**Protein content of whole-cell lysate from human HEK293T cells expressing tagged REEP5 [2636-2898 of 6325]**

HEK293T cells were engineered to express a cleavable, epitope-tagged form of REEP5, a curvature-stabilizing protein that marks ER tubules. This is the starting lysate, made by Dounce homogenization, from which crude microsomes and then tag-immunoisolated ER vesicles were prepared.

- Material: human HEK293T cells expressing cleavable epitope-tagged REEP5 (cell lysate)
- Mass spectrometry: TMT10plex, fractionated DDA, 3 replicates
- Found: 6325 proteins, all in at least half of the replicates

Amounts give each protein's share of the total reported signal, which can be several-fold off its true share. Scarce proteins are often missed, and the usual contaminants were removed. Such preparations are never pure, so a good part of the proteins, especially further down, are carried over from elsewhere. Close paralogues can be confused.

| Rank | Symbol | Protein name | Share (ppm) | Annotated in |
| --- | --- | --- | --- | --- |
| 2636 | CCDC6 | Coiled-coil domain-containing protein 6 | 52 | cytoplasm and cytoskeleton |
| 2637 | EMC6 | ER membrane protein complex subunit 6 | 52 | endoplasmic reticulum |
| 2638 | MAN2B1 | Lysosomal alpha-mannosidase | 52 | lysosome |
| 2639 | GMDS | GDP-mannose 4,6 dehydratase | 52 |  |
| 2640 | POGLUT1 | Protein O-glucosyltransferase 1 | 52 | endoplasmic reticulum |
| 2641 | CLPTM1 | Putative lipid scramblase CLPTM1 | 52 | membrane |
| 2642 | MTMR1 | Phosphatidylinositol-3-phosphate phosphatase MTMR1 | 52 | cell membrane and cytoplasm |
| 2643 | MKLN1 | Muskelin | 52 | cytoplasm and cytosol |
| 2644 | ATP5F1D | ATP synthase F(1) complex subunit delta, mitochondrial | 52 | mitochondrion |
| 2645 | BMS1 | Ribosome biogenesis protein BMS1 homolog | 52 | nucleus and nucleolus |
| 2646 | ACTR3B | Actin-related protein 3B | 52 | cytoplasm and cytoskeleton |
| 2647 | GPT2 | Alanine aminotransferase 2 | 52 |  |
| 2648 | TLE3 | Transducin-like enhancer protein 3 | 52 | nucleus |
| 2649 | GSTM3 | Glutathione S-transferase Mu 3 | 52 | cytoplasm |
| 2650 | DNAJA3 | DnaJ homolog subfamily A member 3, mitochondrial | 52 | mitochondrion and cytoplasm |
| 2651 | SRP14 | Signal recognition particle 14 kDa protein | 52 | cytoplasm |
| 2652 | ME1 | NADP-dependent malic enzyme | 52 | cytoplasm |
| 2653 | RPE | Ribulose-phosphate 3-epimerase | 51 |  |
| 2654 | MFN2 | Mitofusin-2 | 51 | mitochondrion |
| 2655 | GTF2H1 | General transcription factor IIH subunit 1 | 51 | nucleus |
| 2656 | CEP95 | Centrosomal protein of 95 kDa | 51 | cytoplasm and cytoskeleton |
| 2657 | COIL | Coilin | 51 | nucleus and cajal body |
| 2658 | SYNRG | Synergin gamma | 51 | cytoplasm and Golgi |
| 2659 | SLC25A1 | Tricarboxylate transport protein, mitochondrial | 51 | mitochondrion |
| 2660 | ITPRID2 | Protein ITPRID2 | 51 | cytoplasm |
| 2661 | SPDL1 | Protein Spindly | 51 | cytoplasm and cytoskeleton |
| 2662 | KLHDC4 | Kelch domain-containing protein 4 | 51 |  |
| 2663 | VMA12 | Vacuolar ATPase assembly protein VMA12 | 51 | cytoplasmic vesicle and copi-coated vesicle membrane |
| 2664 | RAB3A | Ras-related protein Rab-3A | 51 | cytoplasm and cytosol |
| 2665 | MOSPD2 | Motile sperm domain-containing protein 2 | 51 | endoplasmic reticulum |
| 2666 | ANAPC2 | Anaphase-promoting complex subunit 2 | 51 |  |
| 2667 | VPS45 | Vacuolar protein sorting-associated protein 45 | 51 | Golgi and endosome membrane |
| 2668 | EXOSC3 | Exosome complex component RRP40 | 51 | cytoplasm and nucleus |
| 2669 | SEC23B | Protein transport protein Sec23B | 51 | cytoplasmic vesicle and copii-coated vesicle membrane |
| 2670 | CERT1 | Ceramide transfer protein | 51 | cytoplasm and Golgi |
| 2671 | TUT4 | Terminal uridylyltransferase 4 | 51 | nucleus and cytoplasm |
| 2672 | BAG2 | BAG family molecular chaperone regulator 2 | 51 |  |
| 2673 | CFAP298 | Cilia- and flagella-associated protein 298 | 51 | cytoplasm and cytoskeleton |
| 2674 | RAB30 | Ras-related protein Rab-30 | 51 | membrane and Golgi |
| 2675 | RAB3C | Ras-related protein Rab-3C | 51 | cell membrane |
| 2676 | USP34 | Ubiquitin carboxyl-terminal hydrolase 34 | 51 |  |
| 2677 | SASS6 | Spindle assembly abnormal protein 6 homolog | 51 | cytoplasm and cytoskeleton |
| 2678 | ATAD3C | ATPase family AAA domain-containing protein 3C | 51 |  |
| 2679 | GOLGA7 | Golgin subfamily A member 7 | 51 | Golgi |
| 2680 | NDRG3 | Protein NDRG3 | 51 |  |
| 2681 | TSC2 | Tuberin | 50 | lysosome and cytoplasm |
| 2682 | NOTCH1 | Neurogenic locus notch homolog protein 1 | 50 | cell membrane and late endosome membrane |
| 2683 | ABHD12 | Lysophosphatidylserine lipase ABHD12 | 50 | endoplasmic reticulum |
| 2684 | METTL2A | tRNA N(3)-cytidine methyltransferase METTL2A | 50 | cytoplasm |
| 2685 | MSH3 | DNA mismatch repair protein Msh3 | 50 |  |
| 2686 | NUF2 | Kinetochore protein Nuf2 | 50 | nucleus and chromosome |
| 2687 | ZC3H7A | Zinc finger CCCH domain-containing protein 7A | 50 | nucleus |
| 2688 | SESTD1 | SEC14 domain and spectrin repeat-containing protein 1 | 50 |  |
| 2689 | NBN | Nibrin | 50 | nucleus and chromosome |
| 2690 | TRUB1 | Pseudouridylate synthase TRUB1 | 50 | nucleus and cytoplasm |
| 2691 | PLXNB2 | Plexin-B2 | 50 | cell membrane |
| 2692 | CUL7 | Cullin-7 | 50 | cytoplasm and cytoskeleton |
| 2693 | ALDH16A1 | Aldehyde dehydrogenase family 16 member A1 | 50 |  |
| 2694 | KIF7 | Kinesin-like protein KIF7 | 50 | cell projection and cilium |
| 2695 | VPS13A | Intermembrane lipid transfer protein VPS13A | 50 | mitochondrion and endoplasmic reticulum |
| 2696 | ISG20L2 | Interferon-stimulated 20 kDa exonuclease-like 2 | 50 | nucleus and nucleolus |
| 2697 | LPCAT1 | Lysophosphatidylcholine acyltransferase 1 | 50 | endoplasmic reticulum and Golgi |
| 2698 | RBMX2 | RNA-binding motif protein, X-linked 2 | 50 | nucleus |
| 2699 | TOP3B | DNA topoisomerase 3-beta-1 | 50 |  |
| 2700 | ATF6 | Cyclic AMP-dependent transcription factor ATF-6 alpha | 50 | endoplasmic reticulum and Golgi |
| 2701 | RPS5 | Small ribosomal subunit protein uS7 | 50 | cytoplasm and nucleus |
| 2702 | PREB | Guanine nucleotide-exchange factor SEC12 | 50 | endoplasmic reticulum and nucleus |
| 2703 | MELTF | Melanotransferrin | 50 | cell membrane |
| 2704 | DVL2 | Segment polarity protein dishevelled homolog DVL-2 | 50 | cell membrane and cytoplasm |
| 2705 | ACSL4 | Long-chain-fatty-acid--CoA ligase 4 | 50 | mitochondrion and peroxisome |
| 2706 | SACS | Sacsin | 49 | cytoplasm |
| 2707 | ODF2 | Outer dense fiber protein 2 | 49 | cytoplasm and cytoskeleton |
| 2708 | TOPBP1 | DNA topoisomerase 2-binding protein 1 | 49 | nucleus and chromosome |
| 2709 | HTATIP2 | Protein HTATIP2 | 49 | cytoplasm |
| 2710 | NCAPH2 | Condensin-2 complex subunit H2 | 49 | nucleus and chromosome |
| 2711 | PHF10 | PHD finger protein 10 | 49 | nucleus |
| 2712 | LSM2 | U6 snRNA-associated Sm-like protein LSm2 | 49 | nucleus |
| 2713 | SPECC1 | Cytospin-B | 49 | nucleus and membrane |
| 2714 | PPIL3 | Peptidyl-prolyl cis-trans isomerase-like 3 | 49 |  |
| 2715 | EFHD1 | EF-hand domain-containing protein D1 | 49 | mitochondrion |
| 2716 | GPAA1 | GPI-anchor transamidase component GPAA1 | 49 | endoplasmic reticulum |
| 2717 | TPD52L2 | Tumor protein D54 | 49 |  |
| 2718 | GPRIN1 | G protein-regulated inducer of neurite outgrowth 1 | 49 | cell membrane and cell projection |
| 2719 | TNPO3 | Transportin-3 | 49 | nucleus and cytoplasm |
| 2720 | SRCAP | Helicase SRCAP | 49 | nucleus |
| 2721 | REPS1 | RalBP1-associated Eps domain-containing protein 1 | 49 | membrane and clathrin-coated pit |
| 2722 | POLD3 | DNA polymerase delta subunit 3 | 49 | cytoplasm and nucleus |
| 2723 | POFUT2 | GDP-fucose protein O-fucosyltransferase 2 | 49 | endoplasmic reticulum and Golgi |
| 2724 | ADO | 2-aminoethanethiol dioxygenase | 49 |  |
| 2725 | TMEM181 | Transmembrane protein 181 | 49 | membrane |
| 2726 | ERCC4 | DNA repair endonuclease XPF | 49 | nucleus and chromosome |
| 2727 | FASTKD5 | FAST kinase domain-containing protein 5, mitochondrial | 49 | mitochondrion |
| 2728 | DOCK6 | Dedicator of cytokinesis protein 6 | 49 | cytoplasm and perinuclear region |
| 2729 | ADAM9 | Disintegrin and metalloproteinase domain-containing protein 9 | 49 | cell membrane and secreted |
| 2730 | ANKRD11 | Ankyrin repeat domain-containing protein 11 | 49 | nucleus |
| 2731 | NUDT1 | Oxidized purine nucleoside triphosphate hydrolase | 49 | cytoplasm and cytosol |
| 2732 | PDE6D | Retinal rod rhodopsin-sensitive cGMP 3',5'-cyclic phosphodiesterase subunit delta | 49 | cytoplasm and cytosol |
| 2733 | BUD13 | BUD13 homolog | 49 | nucleus |
| 2734 | SLU7 | Pre-mRNA-splicing factor SLU7 | 49 | nucleus and cytoplasm |
| 2735 | VEZT | Vezatin | 49 | cell membrane and cell projection |
| 2736 | APPL1 | DCC-interacting protein 13-alpha | 49 | early endosome membrane and nucleus |
| 2737 | STRN4 | Striatin-4 | 49 | cytoplasm |
| 2738 | NSA2 | Ribosome biogenesis protein NSA2 homolog | 49 | nucleus and nucleolus |
| 2739 | RPL7L1 | Ribosomal protein uL30-like | 49 |  |
| 2740 | DNAJC16 | DnaJ homolog subfamily C member 16 | 49 | endoplasmic reticulum |
| 2741 | SEC61A1 | Protein transport protein Sec61 subunit alpha isoform 1 | 48 | endoplasmic reticulum |
| 2742 | ACADVL | Very long-chain specific acyl-CoA dehydrogenase, mitochondrial | 48 | mitochondrion |
| 2743 | PCBD1 | Pterin-4-alpha-carbinolamine dehydratase | 48 | cytoplasm and nucleus |
| 2744 | ZUP1 | Zinc finger-containing ubiquitin peptidase 1 | 48 | cytoplasm and nucleus |
| 2745 | NCAM1 | Neural cell adhesion molecule 1 | 48 | cell membrane and secreted |
| 2746 | SCLT1 | Sodium channel and clathrin linker 1 | 48 | cytoplasm and cytoskeleton |
| 2747 | DCK | Deoxycytidine kinase | 48 | nucleus |
| 2748 | PPFIA3 | Liprin-alpha-3 | 48 | cytoplasm and cytoplasmic vesicle |
| 2749 | VPS50 | Syndetin | 48 | recycling endosome and membrane |
| 2750 | METTL2B | tRNA N(3)-cytidine methyltransferase METTL2B | 48 | cytoplasm |
| 2751 | CLIP2 | CAP-Gly domain-containing linker protein 2 | 48 | cytoplasm and cytoskeleton |
| 2752 | RTRAF | RNA transcription, translation and transport factor protein | 48 | nucleus and cytoplasm |
| 2753 | POLR2E | DNA-directed RNA polymerases I, II, and III subunit RPABC1 | 48 | nucleus and nucleolus |
| 2754 | AAR2 | Protein AAR2 homolog | 48 |  |
| 2755 | ADD3 | Gamma-adducin | 48 | cytoplasm and cytoskeleton |
| 2756 | RELA | Transcription factor p65 | 48 | nucleus and cytoplasm |
| 2757 | TBC1D5 | TBC1 domain family member 5 | 48 | endosome membrane and cytoplasmic vesicle |
| 2758 | WARS2 | Tryptophan--tRNA ligase, mitochondrial | 48 | mitochondrion |
| 2759 | TOMM5 | Mitochondrial import receptor subunit TOM5 homolog | 48 | mitochondrion |
| 2760 | CTNNA1 | Catenin alpha-1 | 48 | cytoplasm and cytoskeleton |
| 2761 | ANKRD28 | Serine/threonine-protein phosphatase 6 regulatory ankyrin repeat subunit A | 48 | nucleus and nucleoplasm |
| 2762 | CNOT11 | CCR4-NOT transcription complex subunit 11 | 48 | cytoplasm and nucleus |
| 2763 | FOCAD | Focadhesin | 48 | cell junction and focal adhesion |
| 2764 | ORC2 | Origin recognition complex subunit 2 | 48 | nucleus |
| 2765 | CPVL | Probable serine carboxypeptidase CPVL | 48 |  |
| 2766 | NCEH1 | Neutral cholesterol ester hydrolase 1 | 48 | cell membrane and microsome |
| 2767 | NEURL4 | Neuralized-like protein 4 | 48 | cytoplasm and cytoskeleton |
| 2768 | L1RE1 | LINE-1 retrotransposable element ORF1 protein | 48 | nucleus and nucleolus |
| 2769 | HMG20A | High mobility group protein 20A | 48 | nucleus |
| 2770 | FBXW11 | F-box/WD repeat-containing protein 11 | 48 | cytoplasm and nucleus |
| 2771 | INSR | Insulin receptor | 48 | cell membrane and late endosome |
| 2772 | TRAPPC3 | Trafficking protein particle complex subunit 3 | 48 | Golgi and endoplasmic reticulum |
| 2773 | APOO | MICOS complex subunit MIC26 | 48 | mitochondrion and secreted |
| 2774 | TP53RK | EKC/KEOPS complex subunit TP53RK | 48 | cytoplasm and nucleus |
| 2775 | CCNB2 | G2/mitotic-specific cyclin-B2 | 47 |  |
| 2776 | KNTC1 | Kinetochore-associated protein 1 | 47 | cytoplasm and nucleus |
| 2777 | DUT | Deoxyuridine 5'-triphosphate nucleotidohydrolase, mitochondrial | 47 | nucleus and mitochondrion |
| 2778 | SMIM12 | Small integral membrane protein 12 | 47 | membrane |
| 2779 | TLE4 | Transducin-like enhancer protein 4 | 47 | nucleus |
| 2780 | EXD2 | Exonuclease 3'-5' domain-containing protein 2 | 47 | mitochondrion and nucleus |
| 2781 | CNNM3 | Metal transporter CNNM3 | 47 | cell membrane |
| 2782 | GGCX | Vitamin K-dependent gamma-carboxylase | 47 | endoplasmic reticulum |
| 2783 | INTS7 | Integrator complex subunit 7 | 47 | nucleus and chromosome |
| 2784 | RAB34 | Ras-related protein Rab-34 | 47 | cytoplasm and Golgi |
| 2785 | ACOT9 | Acyl-coenzyme A thioesterase 9, mitochondrial | 47 | mitochondrion |
| 2786 | ATP2B4 | Plasma membrane calcium-transporting ATPase 4 | 47 | cell membrane and cell projection |
| 2787 | SCCPDH | Saccharopine dehydrogenase-like oxidoreductase | 47 |  |
| 2788 | TAOK1 | Serine/threonine-protein kinase TAO1 | 47 | cytoplasm |
| 2789 | EPB41L1 | Band 4.1-like protein 1 | 47 | cytoplasm and cytoskeleton |
| 2790 | PAK1IP1 | p21-activated protein kinase-interacting protein 1 | 47 | nucleus and nucleolus |
| 2791 | RAB3B | Ras-related protein Rab-3B | 47 | cell membrane and Golgi |
| 2792 | HDGF | Hepatoma-derived growth factor | 47 | nucleus and cytoplasm |
| 2793 | VBP1 | Prefoldin subunit 3 | 47 | cytoplasm and nucleus |
| 2794 | LANCL1 | Glutathione S-transferase LANCL1 | 47 | cytoplasm and cell membrane |
| 2795 | GTF2E1 | General transcription factor IIE subunit 1 | 46 | nucleus |
| 2796 | POLDIP2 | Polymerase delta-interacting protein 2 | 46 | mitochondrion and nucleus |
| 2797 | FAM20B | Glycosaminoglycan xylosylkinase | 46 | Golgi |
| 2798 | TCP11L1 | T-complex protein 11-like protein 1 | 46 |  |
| 2799 | TRAPPC2L | Trafficking protein particle complex subunit 2-like protein | 46 | cytoplasm and perinuclear region |
| 2800 | NUP153 | Nuclear pore complex protein Nup153 | 46 | nucleus and nuclear pore complex |
| 2801 | PDE4DIP | Myomegalin | 46 | Golgi and cytoplasm |
| 2802 | COMMD4 | COMM domain-containing protein 4 | 46 | cytoplasm and nucleus |
| 2803 | CDC7 | Cell division cycle 7-related protein kinase | 46 | nucleus |
| 2804 | CKAP2 | Cytoskeleton-associated protein 2 | 46 | cytoplasm and cytoskeleton |
| 2805 | EED | Polycomb protein EED | 46 | nucleus and chromosome |
| 2806 | SLC39A6 | Zinc transporter ZIP6 | 46 | cell membrane and cell projection |
| 2807 | VMA21 | Vacuolar ATPase assembly integral membrane protein VMA21 | 46 | endoplasmic reticulum and cytoplasmic vesicle |
| 2808 | DLGAP5 | Disks large-associated protein 5 | 46 | nucleus and cytoplasm |
| 2809 | AATF | Protein AATF | 46 | nucleus and nucleolus |
| 2810 | SPG21 | Maspardin | 46 | cytoplasm and cytosol |
| 2811 | TPM1 | Tropomyosin alpha-1 chain | 46 | cytoplasm and cytoskeleton |
| 2812 | OTUD4 | OTU domain-containing protein 4 | 46 | cytoplasm and nucleus |
| 2813 | SLC37A4 | Glucose-6-phosphate exchanger SLC37A4 | 46 | endoplasmic reticulum |
| 2814 | TMED7 | Transmembrane emp24 domain-containing protein 7 | 46 | endoplasmic reticulum and Golgi |
| 2815 | TRIM25 | E3 ubiquitin/ISG15 ligase TRIM25 | 46 | cytoplasm and stress granule |
| 2816 | TFB1M | Dimethyladenosine transferase 1, mitochondrial | 46 | mitochondrion |
| 2817 | KNSTRN | Small kinetochore-associated protein | 46 | nucleus and chromosome |
| 2818 | PTPA | Serine/threonine-protein phosphatase 2A activator | 45 | cytoplasm and nucleus |
| 2819 | GOLIM4 | Golgi integral membrane protein 4 | 45 | Golgi and endosome membrane |
| 2820 | RIPK2 | Receptor-interacting serine/threonine-protein kinase 2 | 45 | cytoplasm and cell membrane |
| 2821 | TM9SF2 | Transmembrane 9 superfamily member 2 | 45 | endosome membrane and Golgi |
| 2822 | UBA3 | NEDD8-activating enzyme E1 catalytic subunit | 45 |  |
| 2823 | CANT1 | Soluble calcium-activated nucleotidase 1 | 45 | endoplasmic reticulum and Golgi |
| 2824 | IMPA2 | Inositol monophosphatase 2 | 45 | cytoplasm |
| 2825 | SMYD2 | N-lysine methyltransferase SMYD2 | 45 | cytoplasm and cytosol |
| 2826 | USP48 | Ubiquitin carboxyl-terminal hydrolase 48 | 45 | cytoplasm and nucleus |
| 2827 | KIF20A | Kinesin-like protein KIF20A | 45 | Golgi and cytoplasm |
| 2828 | INTS1 | Integrator complex subunit 1 | 45 | nucleus |
| 2829 | OGDHL | 2-oxoglutarate dehydrogenase-like, mitochondrial | 45 | mitochondrion |
| 2830 | CRACR2A | EF-hand calcium-binding domain-containing protein 4B | 45 | cytoplasm and cytoskeleton |
| 2831 | PPP2R5D | Serine/threonine-protein phosphatase 2A 56 kDa regulatory subunit delta isoform | 45 | cytoplasm and nucleus |
| 2832 | BAIAP2 | BAR/IMD domain-containing adapter protein 2 | 45 | cytoplasm and membrane |
| 2833 | SUPT20H | Transcription factor SPT20 homolog | 45 | nucleus |
| 2834 | RHOA | Transforming protein RhoA | 45 | cell membrane and cytoplasm |
| 2835 | GRSF1 | G-rich sequence factor 1 | 45 | mitochondrion and cytoplasm |
| 2836 | VPS13C | Intermembrane lipid transfer protein VPS13C | 45 | mitochondrion and lipid droplet |
| 2837 | NELFCD | Negative elongation factor C/D | 45 | nucleus |
| 2838 | DENND4C | DENN domain-containing protein 4C | 45 | cytoplasmic vesicle membrane and cell membrane |
| 2839 | ECHS1 | Enoyl-CoA hydratase, mitochondrial | 45 | mitochondrion |
| 2840 | PARD3 | Partitioning defective 3 homolog | 45 | cytoplasm and endomembrane system |
| 2841 | BRIX1 | Ribosome biogenesis protein BRX1 homolog | 45 | nucleus and nucleolus |
| 2842 | FUNDC2 | FUN14 domain-containing protein 2 | 45 | mitochondrion and nucleus |
| 2843 | WBP2 | WW domain-binding protein 2 | 45 | cytoplasm and nucleus |
| 2844 | LATS1 | Serine/threonine-protein kinase LATS1 | 45 | cytoplasm and cytoskeleton |
| 2845 | NHP2 | H/ACA ribonucleoprotein complex subunit 2 | 45 | nucleus and nucleolus |
| 2846 | GNAQ | Guanine nucleotide-binding protein G(q) subunit alpha | 45 | cell membrane and Golgi |
| 2847 | USP1 | Ubiquitin carboxyl-terminal hydrolase 1 | 45 | nucleus |
| 2848 | ELL | RNA polymerase II elongation factor ELL | 45 | nucleus and cajal body |
| 2849 | PIK3R1 | Phosphatidylinositol 3-kinase regulatory subunit alpha | 45 |  |
| 2850 | CNOT10 | CCR4-NOT transcription complex subunit 10 | 45 | cytoplasm and nucleus |
| 2851 | IDH3A | Isocitrate dehydrogenase [NAD] subunit alpha, mitochondrial | 45 | mitochondrion |
| 2852 | COPE | Coatomer subunit epsilon | 45 | cytoplasm and Golgi |
| 2853 | LEMD3 | Inner nuclear membrane protein Man1 | 45 | nucleus |
| 2854 | CGGBP1 | CGG triplet repeat-binding protein 1 | 45 | nucleus |
| 2855 | CNOT2 | CCR4-NOT transcription complex subunit 2 | 45 | cytoplasm and nucleus |
| 2856 | RPS28 | Small ribosomal subunit protein eS28 | 44 | cytoplasm and cytosol |
| 2857 | RAB9A | Ras-related protein Rab-9A | 44 | cell membrane and endoplasmic reticulum |
| 2858 | FECH | Ferrochelatase, mitochondrial | 44 | mitochondrion |
| 2859 | NOTCH2 | Neurogenic locus notch homolog protein 2 | 44 | cell membrane and nucleus |
| 2860 | ANAPC5 | Anaphase-promoting complex subunit 5 | 44 | nucleus and cytoplasm |
| 2861 | TRIM27 | Zinc finger protein RFP | 44 | nucleus and cytoplasm |
| 2862 | CHD6 | Chromodomain-helicase-DNA-binding protein 6 | 44 | nucleus and nucleoplasm |
| 2863 | TNRC6B | Trinucleotide repeat-containing gene 6B protein | 44 | cytoplasm and p-body |
| 2864 | SMAD3 | Mothers against decapentaplegic homolog 3 | 44 | cytoplasm and nucleus |
| 2865 | NIF3L1 | NIF3-like protein 1 | 44 | cytoplasm and nucleus |
| 2866 | KIRREL1 | Kin of IRRE-like protein 1 | 44 | cell membrane |
| 2867 | RETSAT | All-trans-retinol 13,14-reductase | 44 | endoplasmic reticulum |
| 2868 | PI4K2B | Phosphatidylinositol 4-kinase type 2-beta | 44 | cytoplasm and cytosol |
| 2869 | YTHDF3 | YTH domain-containing family protein 3 | 44 | cytoplasm and cytosol |
| 2870 | SENP3 | Sentrin-specific protease 3 | 44 | nucleus and nucleolus |
| 2871 | CSNK1E | Casein kinase I isoform epsilon | 44 | cytoplasm and nucleus |
| 2872 | RRM2 | Ribonucleoside-diphosphate reductase subunit M2 | 44 | cytoplasm and nucleus |
| 2873 | PGAM4 | Probable phosphoglycerate mutase 4 | 44 |  |
| 2874 | TSPYL1 | Testis-specific Y-encoded-like protein 1 | 44 | nucleus and nucleolus |
| 2875 | SEC61A2 | Protein transport protein Sec61 subunit alpha isoform 2 | 44 | endoplasmic reticulum |
| 2876 | UPF2 | Regulator of nonsense transcripts 2 | 44 | cytoplasm and perinuclear region |
| 2877 | CBX8 | Chromobox protein homolog 8 | 44 | nucleus |
| 2878 | HOOK3 | Protein Hook homolog 3 | 44 | cytoplasm and cytoskeleton |
| 2879 | AARSD1 | Alanyl-tRNA editing protein Aarsd1 | 44 | cytoplasm |
| 2880 | LSR | Lipolysis-stimulated lipoprotein receptor | 44 | cell membrane and cell junction |
| 2881 | RPS20 | Small ribosomal subunit protein uS10 | 44 | cytoplasm |
| 2882 | ETFDH | Electron transfer flavoprotein-ubiquinone oxidoreductase, mitochondrial | 44 | mitochondrion |
| 2883 | RAB12 | Ras-related protein Rab-12 | 44 | recycling endosome membrane and lysosome |
| 2884 | GNPAT | Dihydroxyacetone phosphate acyltransferase | 44 | peroxisome |
| 2885 | MRPL11 | Large ribosomal subunit protein uL11m | 44 | mitochondrion |
| 2886 | CERS1 | Ceramide synthase 1 | 44 | endoplasmic reticulum |
| 2887 | ALDH1L2 | Mitochondrial 10-formyltetrahydrofolate dehydrogenase | 44 | mitochondrion |
| 2888 | EXOSC4 | Exosome complex component RRP41 | 44 | cytoplasm and nucleus |
| 2889 | FIBP | Acidic fibroblast growth factor intracellular-binding protein | 44 | nucleus and endomembrane system |
| 2890 | SMPD4 | Sphingomyelin phosphodiesterase 4 | 43 | endoplasmic reticulum and Golgi |
| 2891 | MSI1 | RNA-binding protein Musashi homolog 1 | 43 | cytoplasm and nucleus |
| 2892 | THOC3 | THO complex subunit 3 | 43 | nucleus |
| 2893 | PPP6R3 | Serine/threonine-protein phosphatase 6 regulatory subunit 3 | 43 | cytoplasm and nucleus |
| 2894 | EHMT2 | Histone-lysine N-methyltransferase EHMT2 | 43 | nucleus and chromosome |
| 2895 | MRPS18A | Large ribosomal subunit protein mL66 | 43 | mitochondrion |
| 2896 | TAX1BP1 | Tax1-binding protein 1 | 43 | cytoplasm and mitochondrion |
| 2897 | PGLS | 6-phosphogluconolactonase | 43 | cytoplasm |
| 2898 | TMED3 | Transmembrane emp24 domain-containing protein 3 | 43 | endoplasmic reticulum and Golgi |